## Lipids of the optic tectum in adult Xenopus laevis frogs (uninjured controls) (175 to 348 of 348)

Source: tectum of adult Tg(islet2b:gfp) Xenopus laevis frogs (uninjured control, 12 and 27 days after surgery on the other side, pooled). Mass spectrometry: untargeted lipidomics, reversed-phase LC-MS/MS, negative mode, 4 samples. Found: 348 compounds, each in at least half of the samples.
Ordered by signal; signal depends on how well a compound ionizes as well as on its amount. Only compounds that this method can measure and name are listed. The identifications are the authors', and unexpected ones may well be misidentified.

175. SM 32:1;O2
176. PG O-16:1_16:1
177. PE 20:4_20:4
178. LPC 17:1
179. PI 38:6
180. Cer 18:1;O2/23:1
181. PE 14:0_20:4
182. HexCer 41:1;O2
183. PI 20:4_18:1
184. PC O-16:2_17:1
185. PG 22:6_22:6
186. LPC 14:0
187. HexCer 44:2;O2
188. LPE 20:3
189. LPC 20:3
190. PC 16:0_17:1
191. PE 18:0_20:3
192. LPE 22:5
193. HexCer 32:1;O2
194. PE 18:1_20:2
195. PE 16:1_16:1
196. LPC 22:4
197. Cer 18:1;O2/22:0
198. PC O-14:1_16:1
199. PI 20:5_16:0
200. PC 20:4_20:5
201. PE 16:0_16:1
202. PI 16:2_22:5
203. LPE P-18:0
204. LPC 20:1
205. SM 40:1;O2
206. PE O-18:3_18:2
207. PC O-16:1_20:5
208. PG 18:1_20:4
209. LPE 20:2
210. PI 18:0_22:6
211. PC O-14:2_16:1
212. LPC O-18:1
213. PE 18:0_20:0
214. PE 22:0_16:0
215. LPG 18:1
216. FA 18:2
217. HexCer 43:2;O2
218. LPE P-16:0
219. PE 20:0_18:1
220. FA 24:6
221. PC O-18:1_22:6
222. PI 22:6_18:1
223. PG O-16:1_18:1
224. PC 22:5_22:6
225. FA 24:5
226. HexCer 16:0;O2/22:1
227. PE 22:6_24:5
228. FA 22:4
229. HexCer 16:0;O2/16:1
230. PC O-18:1_20:5
231. PE O-20:2_20:2
232. PC O-16:0_22:6
233. LPC 18:3
234. LPC 16:2
235. PE 22:3_18:1
236. Cer 40:1;O2
237. LPC 20:2
238. SM 42:3;O2
239. PG 16:0_16:0
240. FA 22:5
241. LPA 22:6
242. CL 16:1_18:1_18:1_20:4
243. PC 16:0_20:3
244. PC O-16:1_20:4
245. PC 16:0_16:2
246. PC O-18:2_20:1
247. PE 20:5_20:5
248. PI 16:1_20:4
249. LPC P-15:2
250. Cer 40:2;O2
251. PC O-14:0_18:0
252. PE O-16:2_20:5
253. LPE 19:1
254. PC O-20:6_18:0
255. PE 16:1_18:2
256. Cer 41:2;O2
257. PC O-16:1_14:0
258. CL 16:1_16:1_16:1_18:1
259. PE 16:0_18:0
260. Cer 36:1;O2
261. PG 16:0_20:4
262. PE 20:1_22:6
263. HexCer 38:2;O2
264. PE 18:2_20:5
265. HexCer 18:1;O2/20:0
266. PE 22:6_20:4
267. CL 16:1_18:1_18:2_20:4
268. PC 16:1_20:4
269. PC O-14:1_16:0
270. FA 20:2
271. PC O-16:3_22:6
272. PE 14:0_20:5
273. PC 38:1
274. Cer 30:1;O2
275. PI 20:1_20:4
276. PC O-14:2_20:5
277. LPE 24:5
278. PI 40:7
279. PE 22:5_20:4
280. FA 24:0
281. PE 16:1_22:1
282. PE O-14:1_20:4
283. CL 16:1_16:1_18:1_18:2
284. PI 22:6_18:0
285. Cer 38:1;O2
286. PI 22:6_20:4
287. PC 16:1_16:2
288. Cer 43:2;O2
289. PC O-18:2_18:1
290. SM 33:1;O2
291. PI 40:5
292. PE 18:1_16:2
293. LPE O-16:0
294. PE 18:0_20:2
295. LPE O-18:3
296. PG 18:1_20:1
297. PG O-16:1_22:6
298. PE P-36:6
299. PE 18:3_20:5
300. PC O-17:0_17:1
301. PI 20:5_18:1
302. LPE 17:1
303. LPE 18:3
304. CL 22:6_16:1_16:1_18:1
305. Cer 34:1;O2
306. PI 38:5
307. LPG 22:6
308. PE O-20:1_16:1
309. LPC O-16:0
310. PA 18:0_20:4
311. CL 16:1_18:1_18:1_18:1
312. PC 18:1_22:6
313. PE 38:0
314. PE O-17:2_20:4
315. LPE O-16:2
316. PG O-16:1_20:4
317. LPE O-20:2
318. PE 18:4_20:4
319. PC O-14:0_22:6
320. PC 17:1_18:1
321. FA 20:1
322. LPC 17:2
323. PE O-17:1_22:6
324. PG 16:0_22:6
325. FA 20:3
326. PI 18:1_18:1
327. PC 18:2_20:5
328. PI O-18:1_22:6
329. LPE 24:6
330. LPE 17:0
331. LPC 15:0
332. LPA 18:1
333. PE 19:2
334. LPC 19:1
335. LPC P-13:1
336. LPE 21:1
337. LPE 14:0
338. PE O-20:6_22:6
339. LPG 20:4
340. Cer 16:1;O2/24:1
341. PI 20:4_20:1
342. PG 20:5_22:6
343. LPG 16:1
344. PG O-18:2_18:1
345. PE 23:4
346. PG 18:0_20:4
347. PC 17:1_22:6
348. PG O-18:1_20:4